Title: PA14_48160 (Histidine kinase) in Pseudomonas aeruginosa [A0A0H2Z756]

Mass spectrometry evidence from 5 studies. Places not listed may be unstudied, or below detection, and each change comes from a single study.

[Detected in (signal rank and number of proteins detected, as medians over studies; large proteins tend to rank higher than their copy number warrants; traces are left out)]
- cultured cells: no. 1400 of 2700 (5 studies, 920 to 1800)

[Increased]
- Pseudomonas aeruginosa PA14 cells grown in metal-replete chemically defined medium | 10 µM calprotectin vs untreated | 1.6x (n=5)

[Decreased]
- Pseudomonas aeruginosa UCBPP-PA14 cells in MOPS minimal medium | nutrient-replete growth vs 48 h nitrogen starvation | 2.4x (n=4)